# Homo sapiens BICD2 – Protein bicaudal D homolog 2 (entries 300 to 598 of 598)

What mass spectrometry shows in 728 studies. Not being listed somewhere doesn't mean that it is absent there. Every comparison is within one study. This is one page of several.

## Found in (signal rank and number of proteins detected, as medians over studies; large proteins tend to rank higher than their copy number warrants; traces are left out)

• lung  #3500 of 8800 (3 studies, 2900 to 4000)
• AML cells  #2800 of 5800 (4 studies, 1900 to 3100)
• ERα-CALUX cells  #2500 of 4700 (1 study)
• soleus muscle  #2800 of 5800 (1 study)
• PANC-1 cells  #3300 of 7800 (3 studies, 1900 to 4200)
• HGEK-16 gingival keratinocytes (Homo sapiens with Aggregatibacter actinomycetemcomitans)  #2100 of 3300 (1 study)
• 22Rv1 cells  #3100 of 7000 (2 studies, 2700 to 3600)
• SK-BR-3 cells  #2500 of 4500 (2 studies, 2200 to 2800)
• HMC3 cells  #3400 of 8100 (2 studies, 3200 to 3600)
• neuroepithelial stem cells  #2100 of 3200 (1 study)
• Burkitt lymphoma tumor  #2600 of 4900 (1 study)
• UPMD2 cells  #2100 of 3200 (1 study)
• pancreatic tumor  #3400 of 8200 (2 studies, 2700 to 4200)
• A549 cells (Homo sapiens with Influenza A virus)  #3200 of 7100 (4 studies, 2300 to 3400)
• naive pluripotent stem cells  #2500 of 4300 (1 study)
• pancreatic cancer cells  #3000 of 6300 (3 studies, 1800 to 3900)
• right atrium  #2800 of 5200 (2 studies, 2400 to 3100)
• microglia  #3300 of 7200 (1 study)
• PSN1 cells  #3700 of 8900 (1 study)
• oral squamous cell carcinoma  #2600 of 4600 (1 study)
• hESC-derived organoids  #3300 of 7200 (1 study)
• urothelial tumor cells  #2400 of 3700 (1 study)
• SW480 cells  #3300 of 6900 (7 studies, 1800 to 3900)
• urothelial tumoroids  #2400 of 3800 (1 study)
• cardiac organoids  #2900 of 5200 (2 studies, 1900 to 3800)
• iPSC-derived cardioids  #2700 of 4600 (1 study)
• brain microvascular endothelial cells  #2800 of 4900 (5 studies, 1900 to 2800)
• JSQ-3 cells  #2300 of 3300 (1 study)
• B cells  #2800 of 4900 (2 studies, 1800 to 3700)
• Huh7 cells (Homo sapiens with SARS coronavirus)  #3200 of 6500 (1 study)
• low-grade serous ovarian cancer cells  #2300 of 3400 (1 study)
• Caco-2 cells  #3400 of 7100 (2 studies, 2300 to 4400)
• A549 cells (Homo sapiens with Influenza B virus)  #2900 of 5300 (1 study)
• pancreatic duct-like organoids  #2800 of 5000 (2 studies, 2500 to 3100)
• HSMM-C3 cells  #2600 of 4100 (1 study)
• glioblastoma stem cells  #2300 of 3400 (1 study)
• SCC13 cells  #2600 of 4400 (1 study)
• left atrium  #2900 of 5300 (1 study)
• K562 cells  #3200 of 6500 (16 studies, middle half 2400 to 3800)
• leukemic stem/progenitor cells  #3500 of 7800 (1 study)
• Huh7 cells  #3500 of 7500 (8 studies, middle half 3000 to 3900)
• A375R cells  #3000 of 5600 (1 study)
• HT-29 cells  #3700 of 8300 (4 studies, 1600 to 5800)
• tumor  #3200 of 6200 (1 study)
• SW620 cells  #3500 of 7300 (2 studies, 3200 to 3700)
• Calu-3 cells  #3500 of 7400 (2 studies, 2500 to 4500)
• Jurkat cells  #3300 of 6800 (11 studies, middle half 2500 to 3600)
• OVCAR-3 cells  #3800 of 8700 (2 studies, 3300 to 4200)
• CD8+ CAR-T cells  #3200 of 6400 (1 study)
• myotubes  #2800 of 4800 (1 study)
• SK-N-BE(2)-C cells  #2800 of 4700 (1 study)
• RS4;11 cells  #3100 of 5800 (1 study)
• cultured cancer cells  #3700 of 8300 (1 study)
• iPSC-derived macrophages  #3000 of 5300 (3 studies, 1500 to 5500)
• Huh7 cells (Homo sapiens with Severe acute respiratory syndrome coronavirus 2)  #3600 of 7600 (1 study)
• SH-SY5Y cells  #3600 of 7500 (11 studies, middle half 2800 to 4500)
• monocyte-derived mature dendritic cells (Homo sapiens with Human alphaherpesvirus 2)  #2600 of 3800 (1 study)
• pancreatic stellate cells  #2700 of 4200 (1 study)
• monocyte-derived mature dendritic cells  #2600 of 3800 (1 study)
• IMR-90 cells  #3600 of 7500 (1 study)
• astrocytes (Homo sapiens with Severe acute respiratory syndrome coronavirus 2)  #3100 of 5600 (1 study)
• SNU-C5 cells  #3700 of 8000 (1 study)
• breast tumor  #2700 of 4100 (1 study)
• T cells  #3000 of 5100 (3 studies, 1300 to 3600)
• THP-1 cells (Homo sapiens with Semliki Forest virus)  #3000 of 4900 (1 study)
• cervical squamous cell carcinoma cells  #3400 of 6300 (1 study)
• KM12C cells  #3500 of 6800 (1 study)
• SNU-C5 cells (Homo sapiens with Escherichia coli)  #4100 of 9100 (1 study)
• DLD-1 cells  #4000 of 8900 (3 studies, 1600 to 4900)
• SK-MEL-239 cells  #2900 of 4700 (1 study)
• BE(2)-C cells  #3700 of 7400 (1 study)
• cultured adipocytes  #3300 of 6000 (1 study)
• monocyte-derived mature dendritic cells (Homo sapiens with Human alphaherpesvirus 1)  #2700 of 3900 (1 study)
• placenta barrier model  #3600 of 7000 (1 study)
• MelJuSo cells  #3500 of 6700 (1 study)
• SiHa cells (Homo sapiens with Human papillomavirus type 16)  #2700 of 3900 (1 study)
• A673 cells  #3300 of 5900 (2 studies, 2900 to 3800)
• endothelial cells  #2900 of 4300 (1 study)
• ME-1 cells  #3300 of 5800 (1 study)
• ML-2 cells  #3400 of 5800 (1 study)
• mobilized peripheral blood CD34+ cells  #4000 of 8300 (1 study)
• 143B cells  #3000 of 4500 (1 study)
• adrenal gland  #3700 of 6900 (2 studies, 3400 to 4000)
• EBC-1 cells  #3700 of 7100 (1 study)
• HepG2 cells  #3900 of 7800 (12 studies, middle half 3300 to 4500)
• astrocytes  #3100 of 4800 (2 studies, 2700 to 3500)
• T-REx-293 cells  #3800 of 7100 (2 studies, 3400 to 4100)
• cerebral organoids  #3700 of 6900 (2 studies, 3600 to 3900)
• induced pluripotent stem cells  #4000 of 7800 (9 studies, middle half 3400 to 4700)
• interventricular septum  #3300 of 5400 (1 study)
• embryonic stem cells  #4100 of 8100 (4 studies, 2900 to 4600)
• prostate cancer cells  #4100 of 8400 (2 studies, 4000 to 4300)
• choroid plexus organoids  #3600 of 6300 (1 study)
• liver spheroids  #3500 of 5900 (1 study)
• Huh1 cells  #3500 of 5900 (2 studies, 2400 to 4600)
• astrocytes (Homo sapiens with Human immunodeficiency virus 1 with Severe acute respiratory syndrome coronavirus 2)  #3400 of 5600 (1 study)
• prefrontal cortex  #4200 of 8500 (1 study)
• NIH:OVCAR-3 cells  #3200 of 4900 (1 study)
• UM-UC-3 cells  #3300 of 5200 (1 study)
• HEK293T cells (Homo sapiens with Severe acute respiratory syndrome coronavirus 2)  #3300 of 5200 (1 study)
• LS1034 cells  #4100 of 7900 (1 study)
• peripheral blood leukemia cells  #3500 of 5600 (2 studies, 3400 to 3500)
• OE33 cells  #3400 of 5500 (1 study)
• tonsil  #3300 of 5000 (1 study)
• iPSC-derived dopaminergic neurons  #4400 of 8800 (1 study)
• granulosa cells  #3500 of 5700 (1 study)
• T2 cells  #3200 of 4700 (1 study)
• RC-K8 cells  #4200 of 7800 (1 study)
• MEG-01 cells  #4000 of 7300 (2 studies, 3500 to 4500)
• kidney  #3800 of 6400 (1 study)
• A549 cells (Homo sapiens with Human adenovirus C serotype 5)  #3600 of 5600 (1 study)
• endothelial colony forming cells  #4400 of 8300 (1 study)
• left ventricle  #3800 of 6200 (3 studies, 3000 to 5000)
• colorectal cancer organoids  #3800 of 6200 (1 study)
• AML blasts  #3700 of 5800 (2 studies, 3500 to 3800)
• HMy2.C1R cells  #4300 of 7700 (1 study)
• A549-ACE2 cells (Homo sapiens with Severe acute respiratory syndrome-related coronavirus)  #3700 of 5700 (1 study)
• neural progenitor cells  #4300 of 7500 (2 studies, 3500 to 5100)
• iPSC-derived endothelial cells  #4000 of 6700 (1 study)
• breast  #3800 of 5900 (1 study)
• liver  #4200 of 7000 (3 studies, 3200 to 4500)
• iPSC-derived cardiomyocytes  #4000 of 6500 (3 studies, 3700 to 7000)
• telencephalic organoids  #3800 of 5900 (1 study)
• IGROV1 cells  #3600 of 5200 (1 study)
• neural stem cells  #4600 of 8400 (2 studies, 3700 to 5500)
• articular chondrocytes  #4300 of 7200 (1 study)
• AGS cells  #3700 of 5300 (3 studies, 3600 to 5100)
• LS180 cells  #5300 of 11000 (1 study)
• SEM cells  #4600 of 8100 (1 study)
• peripheral blood AML blasts  #3800 of 5500 (1 study)
• Caco-2 cells (Homo sapiens with Severe acute respiratory syndrome coronavirus 2)  #4400 of 7400 (1 study)
• gastric cancer cell lines  #4400 of 7500 (1 study)
• LNCaP cells  #4200 of 6600 (3 studies, 3700 to 5700)
• H441 cells  #4500 of 7700 (2 studies, 4200 to 4900)
• SW1463 cells  #4800 of 8600 (1 study)
• KM12SM cells  #4200 of 6700 (1 study)
• BT-474 cells  #4100 of 6100 (3 studies, 2000 to 4400)
• lung adenocarcinoma cells  #4400 of 7100 (2 studies, 2800 to 6000)
• cortical organoids  #4100 of 6100 (1 study)
• kidney cortex  #4100 of 6200 (1 study)
• pancreas  #4200 of 6400 (2 studies, 4000 to 4400)
• LNCaP AI cells  #4300 of 6700 (1 study)
• trophectoderm-like cells  #4900 of 8600 (1 study)
• lung tumor  #4400 of 6800 (2 studies, 4300 to 4400)
• differentiated neural progenitor cells  #4100 of 5900 (1 study)
• CD4+ T cells  #4700 of 7700 (2 studies, 4600 to 4800)
• RCC4 cells  #4300 of 6300 (1 study)
• H460 cells  #4400 of 6500 (1 study)
• prostate cancer organoids  #4700 of 7100 (1 study)
• iPSC-derived midbrain progenitor cells  #4600 of 6700 (1 study)
• ovarian tumor  #5100 of 8100 (2 studies, 4500 to 5600)
• medulloblastoma  #5100 of 8200 (1 study)
• kidney tubulointerstitium  #4700 of 6800 (1 study)
• COR-L24 cells  #5300 of 8500 (1 study)
• medulloblastoma tumor  #5200 of 8300 (1 study)
• D283 Med cells  #5700 of 9600 (1 study)
• colorectal tumor  #5800 of 10000 (1 study)
• Merkel cell carcinoma xenograft tumor (Homo sapiens with Mus musculus)  #6900 of 11000 (1 study)

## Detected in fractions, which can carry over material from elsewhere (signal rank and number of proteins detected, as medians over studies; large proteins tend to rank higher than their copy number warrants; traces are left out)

• virions (Human betaherpesvirus 5 with Homo sapiens)  #370 of 2300 (2 studies, 140 to 600)
• fibroblasts, cytosol (Homo sapiens with Murine respirovirus)  #870 of 5900 (1 study)
• fibroblasts, cytosol  #890 of 6100 (1 study)
• Huh7 cells, cytoplasm  #990 of 5700 (1 study)
• MRC-5 cells, membranes  #780 of 2800 (1 study)
• fibroblasts, organelles (Homo sapiens with Murine respirovirus)  #1200 of 6700 (1 study)
• fibroblasts, organelles  #1200 of 6700 (1 study)
• K562 cells, NP-40-soluble fraction  #1300 of 5400 (1 study)
• fibroblasts, nucleus  #1600 of 6600 (1 study)
• fibroblasts, nucleus (Homo sapiens with Murine respirovirus)  #1700 of 6600 (1 study)
• HEK293T cells, microsomes  #1700 of 6400 (1 study)

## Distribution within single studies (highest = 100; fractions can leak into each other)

• thyroid cancer cells 100, autonomic ganglia cancer cell lines 92, pleura cancer cell lines 80, kidney cancer cell lines 66, down to large intestine cancer cell lines 27
• MDA-MB-157 cells 100, BT-20 cells 90, HCC38 cells 84, SUM149PT cells 79, down to T47D cells 37
• HCC1937 cells 100, BT-549 cells 68, MDA-MB-231 cells 64, MDA-MB-468 cells 59, down to MDA-MB-453 cells 32
• foreskin fibroblasts 100, induced pluripotent stem cells 53, embryoid bodies 48
• RKO cells 100, induced pluripotent stem cells 34, HT-29 cells 32
• foreskin fibroblasts 100, embryoid bodies 43, embryonic stem cells 40
• foreskin fibroblasts 100, embryoid bodies 52, embryonic stem cells 46
• OCI-AML3 cells 100, SIG-M5 cells 77, PLB-985 cells 69, OCI-AML5 cells 66, down to ME-1 cells 19
• G-361 cells 100, SK-MEL-3 cells 49, RPMI-7951 cells 43, SH-4 cells 35, down to A375 cells 30
• MN-60 cells 100, TANOUE cells 78, COG-LL-332h cells 75, MOLT-4 cells 66, down to BE-13 cells 35
• KYSE-270 cells 100, SU.86.86 cells 82, COR-L24 cells 16, TT cells 3
• CAL-33 cells 100, SK-N-AS cells 61, HEK293T cells 30, Jurkat cells 20
• SNU-387 cells 100, PH5CH hepatocytes 65, SNU-182 cells 53, HLE cells 53, down to PLC/PRF/5 cells 17
• BLM cells 100, SK-MEL-147 cells 97, NCI-H1975 cells 71, LPS141 cells 68, down to K562 cells 33
• MIA PaCa-2 cells 100, SW1990 cells 59, HPAC cells 43, PANC-1 cells 42, down to AsPC-1 cells 8
• SNU-387 cells 100, PH5CM-LTb1 cells 77, PH5CH-LTm cells 76, PH5CH cells 65, down to PLC/PRF/5 cells 17
• SK-OV-3 cells 100, JHOC-5 cells 82, ES-2 cells 78, A2780 cells 57, down to CaOV3 cells 28
• fractions of neural stem cells: cytosol 100, whole 88, nucleus 40
• fractions of MDA-MB-231 cells: large extracellular vesicles 100, motile vesicles 99, blebbisomes 93, small extracellular vesicles 46

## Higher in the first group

• NS1 G184R vs NS1 G184 virus (dsRNA-binding mutant, F103/M106 background) [human A549 cells]: 1.8× (n=6)
• SARS-CoV-2 infection vs mock [primary human brain astrocytes cultured from healthy cortical tissue]: 1.4× (n=3)
• EBV infection (2 days) vs uninfected [primary B cells isolated from human peripheral blood and cultured]: 1.5× (n=3)
• EBV infection (4 days) vs uninfected [primary B cells isolated from human peripheral blood and cultured]: 1.3× (n=3)
• BT-549 triple-negative breast cancer cells vs non-tumorigenic MCF-10A cells [human BT-549 breast cancer cells vs human MCF-10A breast epithelial cells]: 1.8× (n=9)
• SARS-CoV-2 infection (24 h) vs mock [human Calu-3 cells]: 1.5× (n=3)
• hESC-macrophage engraftment vs no macrophages, day 3 [engineered cardiac microtissues from human embryonic stem cell-derived cardiomyocytes and fibroblasts]: 1.6× (n=7)
• 5 µM FRB56 vs untreated [patient-derived GNS166 glioma stem cells cultured as adherent neural stem cell cultures]: 1.5× (n=4)
• CD44 siRNA knockdown vs control [human Hs578T breast cancer cells]: 1.4× (n=3)
• Ngn2-induced neurons (18 days) vs hiPSCs [human hiPSC-derived Ngn2-induced neurons vs human hiPSCs]: 3.7× (n=2)
• day 2 vs day 0 of neuronal differentiation [H9 human embryonic stem cells differentiating into induced neurons by NGN2 induction]: 1.4× (n=2)
• day 60 vs day 5 of maturation, cTnC D65A mutant [human iPSC-derived cardiomyocytes]: 17× (n=3)
• iPSC-derived endothelial cells (day 21) vs undifferentiated iPSCs [human iPSC-derived endothelial cells vs human induced pluripotent stem cells]: 3.5× (n=3)
• day 17 of differentiation vs day 0 [human induced pluripotent stem cells differentiated into keratinocytes in culture]: 3.2× (n=5)
• ATP6V1E1 knockdown vs non-targeting control [lysosomes isolated by Lyso-IP from human K562 CRISPRi cells (total lysosomal extract)]: 1.7× (n=3)
• 10 nM R1881 vs ethanol vehicle [human LNCaP cells grown in charcoal-stripped serum medium]: 2.7× (n=3)
• squamous cell carcinoma vs adenocarcinoma [early-stage non-small cell lung cancer tumours]: 1.4× (n=32)
• stimulation (anti-CD3/CD28, IL-12, IL-18, 18 h) vs IL-2 only [IL-2 expanded human MAIT cells isolated from blood and cultured]: 2× (n=4)
• MDA-MB-231 triple-negative breast cancer cells vs non-tumorigenic MCF-10A cells [human MDA-MB-231 breast cancer cells vs human MCF-10A breast epithelial cells]: 2.3× (n=9)
• P3H1 siRNA vs control siRNA [human PANC-1 pancreatic cancer cells]: 3.6× (n=3)
• 12 h after enzymatic dissociation vs undissociated monolayer [human induced pluripotent stem cell-derived retinal pigment epithelium monolayers]: 1.4× (n=3)
• 48 h after enzymatic dissociation vs undissociated monolayer [human induced pluripotent stem cell-derived retinal pigment epithelium monolayers]: 1.4× (n=3)
• TBXT-inhibiting DARPin D4 vs control DARPin E3_5, both with non-targeting sgRNA [human UM-Chor1 chordoma cells expressing Cas9]: 1.6× (n=3)

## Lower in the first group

• 6 Gy irradiation (48 h) vs untreated, in PBRM1 knockout cells [human 1BR3-hTERT immortalized fibroblasts]: 1.3× (n=2)
• 22Rv1 prostate cancer cells vs benign RWPE-1 cells, both in MEM [human 22Rv1 prostate cancer cells vs human RWPE-1 benign prostate epithelial cells]: 2.9× (n=3)
• TGS1 knockdown vs control shRNA [human acute myeloid leukaemia cells]: 1.5× (n=3)
• cortical organoids (IDMA medium) vs undifferentiated iPSCs [10-week cortical organoids differentiated from human induced pluripotent stem cells vs human induced pluripotent stem cells (UCLiOO017-A-1 line)]: 2.2× (n=3)
• cortical organoids (BrainPhys medium) vs undifferentiated iPSCs [10-week cortical organoids differentiated from human induced pluripotent stem cells vs human induced pluripotent stem cells (UCLiOO017-A-1 line)]: 6.6× (n=3)
• Plasmax vs EMEM culture medium [human CRL-1620 brain cancer cells]: quantified only in EMEM (n=3)
• Torin vs DMSO [cultured human cells (FamC set)]: 1.3× (n=4)
• 30 days of differentiation vs undifferentiated stem cells [human neocortex-derived neuroepithelial stem cell cultures]: 2.7× (n=3)
• 60 days of differentiation vs undifferentiated stem cells [human neocortex-derived neuroepithelial stem cell cultures]: 4.1× (n=3)
• 90 days of differentiation vs undifferentiated stem cells [human neocortex-derived neuroepithelial stem cell cultures]: 2.9× (n=3)
• 120 days of differentiation vs undifferentiated stem cells [human neocortex-derived neuroepithelial stem cell cultures]: 2× (n=2)
• MRPS27 knockout vs wild type [human HEK293 cells]: 1.7× (n=4)
• MRPS31 knockout vs wild type [human HEK293 cells]: 1.8× (n=4)
• doxycycline-induced SPG7 E409Q vs uninduced (DMSO) [human HEK cells with inducible His-tagged SPG7]: 1.6× (n=5)
• cPDS vs untreated [human HEK293T cells]: 1.7× (n=5)
• dengue virus 2 infection vs mock, in empty-vector control cells [human Huh7.5 hepatoma cells transduced with lentivirus]: 2× (n=5)
• day 12 vs day 0 of neuronal differentiation [H9 human embryonic stem cells differentiating into induced neurons by NGN2 induction]: 1.4× (n=2)
• day 7 of neuronal induction vs undifferentiated iPSCs [human iPSC-derived cells carrying doxycycline-inducible NGN2, cultured feeder-free]: 1.9× (n=3)
• day 14 of neuronal induction vs undifferentiated iPSCs [human iPSC-derived cells carrying doxycycline-inducible NGN2, cultured feeder-free]: 1.7× (n=3)
• iPSC 201B7 vs parental dermal fibroblasts [human induced pluripotent stem cells 201B7 vs human dermal fibroblasts HDF1388 in culture]: quantified only in Fibroblasts (n=3)
• day 7 of neuronal differentiation vs undifferentiated iPSCs [human KOLF2.1J iPSCs differentiated into neurons in culture]: 2.6× (n=5)
• day 7 of differentiation vs day 0 iPSCs [human Ff-I01 iPSCs differentiated into hepatocyte-like cells in 2D culture]: 1.6× (n=3)
• day 9 of differentiation vs day 0 iPSCs [human Ff-I01 iPSCs differentiated into hepatocyte-like cells in 2D culture]: 1.7× (n=3)
• day 11 of differentiation vs day 0 iPSCs [human Ff-I01 iPSCs differentiated into hepatocyte-like cells in 2D culture]: 1.4× (n=3)
• apical-out suspension culture vs Matrigel culture, both in differentiation medium for 6 days [human jejunal enteroids derived from adult stem cells]: quantified only in Matrigel enteroids (n=4)
• PUM2 siRNA vs non-targeting siRNA [human KGN granulosa tumor cells]: 1.7× (n=3)
• differentiation day 1 (24 h) vs proliferating myoblasts (day -1) [immortalized human KM155C25 skeletal muscle satellite cells]: 1.3× (n=3)
• LNCaP prostate cancer cells vs benign RWPE-1 cells, both in MEM [human LNCaP prostate cancer cells vs human RWPE-1 benign prostate epithelial cells]: 3.2× (n=3)
• compound T (48 h) vs DMSO [human LNCaP cells]: 1.7× (n=3)
• day 15 of differentiation vs day 0, wild type [human LUHMES cells differentiated towards neurons in culture]: 2.2× (n=3)
• 100 nM crenolanib vs DMSO control [human MOLM-14 acute myeloid leukemia cells]: 1.3× (n=3)
• ALKAL2 with lorlatinib vs ALKAL2 alone, 24 h [human NB1 neuroblastoma cells]: 1.3× (n=2)
• IFN-γ (48 h) vs no IFN-γ, both with PTP4A1 siRNA [human NCI-H1944 lung adenocarcinoma cells]: 1.4× (n=3)
• 500 nM brequinar (7 days) vs DMSO [human PaTu-8902 pancreatic cancer cells]: 1.3× (n=3)
• PC3 prostate cancer cells vs benign RWPE-1 cells, both in MEM [human PC3 prostate cancer cells vs human RWPE-1 benign prostate epithelial cells]: 2× (n=3)
• doxycycline-induced EWSR1-FLI1 knockdown vs untreated [human POE Ewing sarcoma cells with doxycycline-inducible EWSR1-FLI1 shRNA]: 1.5× (n=3)
• day 3 vs day 0 of neuronal induction, 2D culture [human ReNcell neural stem cells differentiated into neurons]: 1.5× (n=2)
• day 8 vs day 0 of neuronal induction, 2D culture [human ReNcell neural stem cells differentiated into neurons]: 1.5× (n=2)
• day 18 vs day 0 of neuronal induction, 2D culture [human ReNcell neural stem cells differentiated into neurons]: 1.5× (n=2)
• day 3 vs day 0 of neuronal induction, 3D culture [human ReNcell neural stem cells differentiated into neurons]: 1.3× (n=2); this study has 2 more such comparisons
• differentiated vs undifferentiated, wild type [human SH-SY5Y neuroblastoma cells]: 1.7× (n=3)
• retinoic acid in 3% FBS for 6 days vs undifferentiated [human SH-SY5Y neuroblastoma cells]: 2.4× (n=3)
• 40 nM bis-HTE-dd-cGAMP for 18 h vs untreated [human THP-1 monocytic cells]: 1.6× (n=4)
• MVA infection (12 h) vs mock-infected (12 h) [PMA-differentiated human THP-1 macrophages]: 1.4× (n=2)
• MVA infection with cytosine arabinoside (12 h) vs mock-infected (12 h) [PMA-differentiated human THP-1 macrophages]: 1.3× (n=2)

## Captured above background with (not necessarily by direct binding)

• anti-PPP4R3B vs IgG, control shRNA [immunoprecipitates from human 59M ovarian cancer cells]: quantified only in ctrl R3B IP (n=3)
• anti-PPP4R3B vs IgG, CT45 shRNA [immunoprecipitates from human 59M ovarian cancer cells]: quantified only in shCT45 R3B IP (n=6)
• PLK1-3HA pull-down vs control pull-down [anti-HA pull-downs from human cultured cells arrested in mitosis with nocodazole and treated with BI-2536]: 62× (n=6)
• BirA*-PHF21A pull-down vs BirA*-NLS [streptavidin pull-downs from human HEK293T cells transiently expressing BirA* fusion proteins]: 29× (n=3)
• GFP-TRIB3 pull-down vs GFP alone [anti-GFP pull-downs from human HEK293T cells transiently expressing GFP-fusion proteins]: quantified only in TRIB3 WT (n=3)
• GFP-TRIB3 C-terminal deletion pull-down vs GFP alone [anti-GFP pull-downs from human HEK293T cells transiently expressing GFP-fusion proteins]: quantified only in TRIB3 dC (n=3)
• PSMA4-BirA* pull-down vs BirA* alone [streptavidin pull-downs from human HEK293T (Flp-In T-REx 293) cells with tetracycline-induced expression of the biotin ligase BirA*, grown with biotin]: 2.5× (n=4)
• APEX2-HspB2 with equimolar HspB3 vs APEX2-NLS control [streptavidin pull-downs of biotinylated proteins from human HEK293T cells]: 2.5× (n=2)
• NUDT5-3xFlag pull-down vs untagged control pull-down [anti-FLAG pull-downs from human HEK293T cells]: 11× (n=3, technical repeats)
• NUDT5 Y74F-3xFlag pull-down vs untagged control pull-down [anti-FLAG pull-downs from human HEK293T cells]: 8× (n=3, technical repeats)
• 1 µM XO44 probe vs no probe (DMSO only) [XO44 probe pull-downs from human MV4-11 cells]: quantified only in Probe only (n=2)

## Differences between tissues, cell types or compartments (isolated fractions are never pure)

• nucleus vs cytosol, resting cells [Homo sapiens CD4+ T cells]: 2.3× lower (n=3)
• membrane/organelle fraction vs cytosol, resting cells [Homo sapiens CD4+ T cells]: 1.7× lower (n=3)
• fibroblasts vs iPSCs [Homo sapiens]: 1.8× higher (n=3)
• foreskin fibroblasts vs H9 embryonic stem cells [Homo sapiens]: 2.5× higher (n=3)
• foreskin fibroblasts vs HS980 embryonic stem cells [Homo sapiens]: 2.1× higher (n=3)
• HepG2 cells vs PH5CH hepatocytes [Homo sapiens]: 2.9× lower (n=3)
• hiPS cells vs HEK293 cells, both carrying inducible KRAB-dCas9 [Homo sapiens]: 5× lower (n=3)
• MoVes vs small EVs [extracellular vesicles from human MDA-MB-231 breast cancer cells]: 2.2× higher (n=3)
• nucleus vs cytosol [human neural stem cells]: 2.5× lower (n=4)
• RKO cells vs iPSCs [Homo sapiens]: 2.9× higher (n=3)

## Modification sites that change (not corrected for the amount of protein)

• S102 phosphorylation (Q8TD16): okadaic acid vs untreated [human retinal pigment epithelial cells]: 3.9× higher (n=3)
• S318 phosphorylation (Q8TD16): HBSS starvation (1 h) vs fed DMEM [human A549 cells]: 3× lower (n=6)
• S318 phosphorylation (Q8TD16): 30 min anti-IgM stimulation vs unstimulated, both with DMSO solvent [human BL-2 Burkitt lymphoma cells]: 1.8× higher (n=2)
• S318 phosphorylation (Q8TD16): vvDD-IL2 vaccinia virus infection vs mock [human PANC-1 pancreatic carcinoma cells]: 1.8× higher (n=4)
• S329 phosphorylation (Q8TD16): trametinib (1 µM, 2 h) vs DMSO [human WM239a melanoma cells stably expressing BRAF V600E]: 4× lower (n=4)
• S574 phosphorylation (Q8TD16): MRTX1257 (24 h) vs DMSO [human SW837 colorectal cancer cells]: 1.4× lower (n=4)
• S582 phosphorylation (Q8TD16): cisplatin for 24 h vs untreated, V5-CT45 cells [human OVCAR5 ovarian cancer cells]: 2.6× lower (n=4)
• S582 phosphorylation (Q8TD16): 2 µM rosiglitazone vs solvent control [differentiated human SGBS adipocytes at day 12]: 1.9× lower (n=4)
• S582 phosphorylation (Q8TD16): MRTX1257 (24 h) vs DMSO [human SW837 colorectal cancer cells]: 1.3× lower (n=4)
• S608 phosphorylation (Q8TD16): 10% serum (10 min) vs untreated [human cardiac myocytes (HCM) in culture]: 1.6× higher (n=4)
• S608 phosphorylation (Q8TD16): 10% serum (10 min) vs untreated [human HaCaT cells]: 99× higher (n=4)
• S608 phosphorylation (Q8TD16): trametinib (1 µM, 2 h) vs DMSO [human WM239a melanoma cells stably expressing BRAF V600E]: 2× lower (n=4)
• S615 phosphorylation (Q8TD16): 30 min anti-IgM stimulation vs unstimulated, both with DMSO solvent [human BL-2 Burkitt lymphoma cells]: 1.5× higher (n=2)
• S615 phosphorylation (Q8TD16): 10% serum (10 min) vs untreated [human cardiac myocytes (HCM) in culture]: 3.1× higher (n=4)
• S615 phosphorylation (Q8TD16): MRTX1257 (24 h) vs DMSO [human NCI-H358 lung cancer cells]: 1.7× lower (n=4)
• S615 phosphorylation (Q8TD16): 10% serum (10 min) vs untreated [human HaCaT cells]: 32× higher (n=4)
• S615 phosphorylation (Q8TD16): trametinib (1 µM, 2 h) vs DMSO [human WM239a melanoma cells stably expressing BRAF V600E]: 2.1× lower (n=4)
• S618 phosphorylation (Q8TD16): DYRK1B-SFB overexpression (doxycycline, 36 h) vs DYRK1B control line [human RPE1 epithelial cells]: 1.6× lower (n=2)
• T567 phosphorylation (Q8TD16): 8 days vs 0 min of differentiation [human pluripotent stem cells differentiating into cerebral organoids]: 1.3× higher (n=4)
• T573 phosphorylation (Q8TD16): palbociclib-resistant vs palbociclib-sensitive, both LTED in oestrogen-deprived medium [human MCF7 breast cancer cells]: 4× lower (n=3)
• T573 phosphorylation (Q8TD16): MRTX1257 (24 h) vs DMSO [human MIA PaCa-2 pancreatic cancer cells]: 1.5× higher (n=4)
• T821 phosphorylation (Q8TD16): vvDD-IL2 vaccinia virus infection vs mock [human PANC-1 pancreatic carcinoma cells]: 1.8× lower (n=4)